# Proteome of late two-cell mouse embryos [1-209 of 5234]

Fertilized B6D2F1 mouse embryos were cultured in KSOM and collected at the late two-cell stage for whole-embryo proteomics. In mice the major wave of zygotic genome activation occurs at the two-cell stage, while maternal RNAs and proteins are being cleared.

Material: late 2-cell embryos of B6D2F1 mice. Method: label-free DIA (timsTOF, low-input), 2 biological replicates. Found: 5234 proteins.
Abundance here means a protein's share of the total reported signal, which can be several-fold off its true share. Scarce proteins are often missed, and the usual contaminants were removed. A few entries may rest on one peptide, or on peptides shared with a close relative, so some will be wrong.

Ldhb [P16125]: 34000 ppm; Padi6 [Q8K3V4]: 16000 ppm; Ooep [Q9CWE6]: 15000 ppm; Zp2 [P20239]: 15000 ppm; Tle6 [Q9WVB3]: 13000 ppm; Nlrp14 [Q6B966]: 11000 ppm; Khdc3 [Q9CWU5]: 11000 ppm; Dnmt1 [P13864]: 11000 ppm; Hsp90b1 [P08113]: 10000 ppm; Ezhip [B1B0V2]: 9300 ppm; Pla2g4c [Q64GA5]: 9100 ppm; Tubb4b [P68372]: 8800 ppm; Prdx1 [P35700]: 8300 ppm; Hsp90ab1 [P11499]: 8200 ppm; Hspa8 [P63017]: 8000 ppm; Bpgm [P15327]: 7900 ppm; Actc1 [P68033]: 7300 ppm; Tuba1a [P68369]: 7200 ppm; Uhrf1 [Q8VDF2]: 7100 ppm; Pecr [Q99MZ7]: 7100 ppm; Gyg1 [Q9R062]: 6800 ppm; G6pdx [Q00612]: 6800 ppm; Zp3 [P10761]: 6600 ppm; Rdx [P26043]: 6200 ppm.
Aldh2 [P47738]: 6000 ppm; Akr1b1 [P45376]: 6000 ppm; Zp1 [Q62005]: 5900 ppm; Uchl1 [Q9R0P9]: 5700 ppm; Pdia3 [P27773]: 5200 ppm; Ckb [Q04447]: 5000 ppm; Prdx2 [Q61171]: 5000 ppm; Nlrp5 [Q9R1M5]: 5000 ppm; Ubb/Ubc [P0CG49]: 4900 ppm; Npm2 [Q80W85]: 4800 ppm; Nlrp4f [Q66X05]: 4800 ppm; Nlrp4a [Q8BU40]: 4700 ppm; Sugt1 [Q9CX34]: 4600 ppm; Ywhag [P61982]: 4500 ppm; Zbed3 [Q9D0L1]: 4400 ppm; Prdx4 [O08807]: 4300 ppm; Spin1 [Q61142]: 4000 ppm; Cs [Q9CZU6]: 4000 ppm; Eef1a1 [P10126]: 3900 ppm; Nudt5 [Q9JKX6]: 3900 ppm; Paox [Q8C0L6]: 3600 ppm; Hspa5 [P20029]: 3600 ppm; Eif4a1 [P60843]: 3600 ppm; Mtmr14 [Q8VEL2]: 3500 ppm.
Actg1 [P63260]: 3400 ppm; Anxa7 [Q07076]: 3300 ppm; Gdi2 [Q61598]: 3300 ppm; Gdpd1 [Q9CRY7]: 3300 ppm; Hspe1 [Q64433]: 3300 ppm; Cltc [Q68FD5]: 3100 ppm; Aldh9a1 [Q9JLJ2]: 3100 ppm; Nlrp9b [Q66X22]: 3000 ppm; Hspd1 [P63038]: 3000 ppm; Actbl2 [Q8BFZ3]: 3000 ppm; Ran [P62827]: 2900 ppm; Pebp1 [P70296]: 2900 ppm; Acat1 [Q8QZT1]: 2900 ppm; Pkm [P52480]: 2800 ppm; Prox1 [P48437]: 2700 ppm; Aass [Q99K67]: 2700 ppm; Tubb2a [Q7TMM9]: 2700 ppm; Sod1 [P08228]: 2700 ppm; Ldha [P06151]: 2700 ppm; Mdh2 [P08249]: 2700 ppm; Cryl1 [Q99KP3]: 2700 ppm; Lcp1 [Q61233]: 2700 ppm; Npepps [Q11011]: 2600 ppm; Cfl1 [P18760]: 2600 ppm.
Hsp90aa1 [P07901]: 2500 ppm; Ddb1 [Q3U1J4]: 2400 ppm; Akr1e2 [Q9DCT1]: 2400 ppm; Ube2d3 [P61079]: 2300 ppm; Gapdh [P16858]: 2300 ppm; Mvp [Q9EQK5]: 2300 ppm; Gda [Q9R111]: 2300 ppm; Adss2 [P46664]: 2300 ppm; Tubb5 [P99024]: 2200 ppm; Ywhaz [P63101]: 2200 ppm; Gemin5 [Q8BX17]: 2200 ppm; Nudc [O35685]: 2100 ppm; Tubb6 [Q922F4]: 2100 ppm; Akr1a1 [Q9JII6]: 2000 ppm; Hspa9 [P38647]: 2000 ppm; Plaa [P27612]: 2000 ppm; Prdx5 [P99029]: 2000 ppm; Arhgdia [Q99PT1]: 2000 ppm; Eno1 [P17182]: 2000 ppm; Ggct [Q9D7X8]: 1900 ppm; Slc25a31 [Q3V132]: 1800 ppm; Atp5f1a [Q03265]: 1800 ppm; Bcl2l10 [Q9Z0F3]: 1800 ppm; Ppia [P17742]: 1700 ppm.
Uba1 [Q02053]: 1700 ppm; Oas1d [Q8VI95]: 1700 ppm; Hsph1 [Q61699]: 1700 ppm; Vcp [Q01853]: 1700 ppm; Slc25a3 [Q8VEM8]: 1600 ppm; Atp5f1b [P56480]: 1600 ppm; Slc25a5 [P51881]: 1600 ppm; Kbtbd8 [Q3UQV5]: 1600 ppm; Idh3a [Q9D6R2]: 1600 ppm; Tcp1 [P11983]: 1600 ppm; Nap1l4 [Q78ZA7]: 1600 ppm; Rab7a [P51150]: 1500 ppm; Cul1 [Q9WTX6]: 1500 ppm; Ywhae [P62259]: 1500 ppm; Arg2 [O08691]: 1500 ppm; Nlrp4e [Q66X19]: 1500 ppm; Calr [P14211]: 1500 ppm; Cct8 [P42932]: 1500 ppm; Aldh7a1 [Q9DBF1]: 1500 ppm; Tmem14c [Q9CQN6]: 1500 ppm; Pgs1 [Q8BHF7]: 1400 ppm; Cand1 [Q6ZQ38]: 1400 ppm; Wdr1 [O88342]: 1400 ppm; Pcbp1 [P60335]: 1400 ppm.
Oas1c [Q924S2]: 1400 ppm; Phb2 [O35129]: 1300 ppm; Gstm5 [P48774]: 1300 ppm; Pdia6 [Q922R8]: 1300 ppm; Rab11b [P46638]: 1300 ppm; Eef1g [Q9D8N0]: 1300 ppm; Ak2 [Q9WTP6]: 1300 ppm; Vapa [Q9WV55]: 1300 ppm; Gsta4 [P24472]: 1300 ppm; Eef2 [P58252]: 1300 ppm; Ogdh [Q60597]: 1300 ppm; Eloc [P83940]: 1200 ppm; Gpi [P06745]: 1200 ppm; Rgn [Q64374]: 1200 ppm; Supt6h [Q62383]: 1200 ppm; Hspa4 [Q61316]: 1200 ppm; Kpna2 [P52293]: 1200 ppm; Phb1 [P67778]: 1200 ppm; Aldoa [P05064]: 1100 ppm; Tubb2b [Q9CWF2]: 1100 ppm; Arf3/Arf1 [P61205]: 1100 ppm; Galm [Q8K157]: 1100 ppm; Get3 [O54984]: 1100 ppm; Pdcd5 [P56812]: 1100 ppm.
Gsta1 [P13745]: 1100 ppm; Ak4 [Q9WUR9]: 1100 ppm; P4hb [P09103]: 1100 ppm; H4c1 [P62806]: 1100 ppm; Pdia4 [P08003]: 1100 ppm; Nsf [P46460]: 1100 ppm; H2bc12 [Q8CGP1]: 1100 ppm; Mdh1 [P14152]: 1100 ppm; Gmds [Q8K0C9]: 1000 ppm; Afg3l2 [Q8JZQ2]: 1000 ppm; Vat1 [Q62465]: 1000 ppm; Cops3 [O88543]: 1000 ppm; Stip1 [Q60864]: 1000 ppm; Kpnb1 [P70168]: 1000 ppm; Vdac3 [Q60931]: 1000 ppm; Rab14 [Q91V41]: 1000 ppm; Akr7a2 [Q8CG76]: 980 ppm; Tomm34 [Q9CYG7]: 980 ppm; Ubl7 [Q91W67]: 980 ppm; Gbe1 [Q9D6Y9]: 980 ppm; Spen [Q62504]: 980 ppm; Fahd2a [Q3TC72]: 980 ppm; Hsd17b4 [P51660]: 970 ppm; Acox3 [Q9EPL9]: 970 ppm.
Cct6a [P80317]: 970 ppm; Ldhc [P00342]: 960 ppm; Zfp57 [Q8C6P8]: 950 ppm; Otub1 [Q7TQI3]: 940 ppm; Pafah1b1 [P63005]: 930 ppm; Rhpn2 [Q8BWR8]: 930 ppm; Hp1bp3 [Q3TEA8]: 930 ppm; Jpt2 [Q6PGH2]: 920 ppm; Miox [Q9QXN5]: 910 ppm; Rufy1 [Q8BIJ7]: 910 ppm; Nipsnap2 [O55126]: 910 ppm; Marchf5 [Q3KNM2]: 910 ppm; Pafah1b3 [Q61205]: 890 ppm; Fam151a [Q8QZW3]: 890 ppm; Canx [P35564]: 890 ppm; Anxa6 [P14824]: 880 ppm; Fbxw15 [L7N1X6]: 880 ppm; Txndc5 [Q91W90]: 870 ppm; Prdx3 [P20108]: 860 ppm; Actn1 [Q7TPR4]: 860 ppm; Ranbp1 [P34022]: 850 ppm; Ywhab [Q9CQV8]: 840 ppm; Ube2g1 [P62254]: 840 ppm; Dcakd [Q8BHC4]: 840 ppm.
Eef1d [P57776]: 840 ppm; Cox6c [Q9CPQ1]: 840 ppm; Capza1 [P47753]: 830 ppm; Rhot1 [Q8BG51]: 820 ppm; Cct2 [P80314]: 820 ppm; Copa [Q8CIE6]: 810 ppm; Rab2a [P53994]: 810 ppm; Pfn1 [P62962]: 800 ppm; Nexn [Q7TPW1]: 800 ppm; Ddx19a [Q61655]: 800 ppm; Atp5if1 [O35143]: 800 ppm; Thop1 [Q8C1A5]: 780 ppm; Ube2m [P61082]: 780 ppm; Myh9 [Q8VDD5]: 770 ppm; Tbc1d15 [Q9CXF4]: 770 ppm; Fh [P97807]: 770 ppm; Pls1 [Q3V0K9]: 760 ppm.

Even after zygotic genome activation, maternal proteins such as Padi6, Ooep, Tle6, Khdc3 and the zona glycoproteins still top the list, reflecting how large the maternal protein store is relative to new synthesis. Zbed3, a partner of the subcortical maternal complex, and the chromatin reader Spin1 also rank high.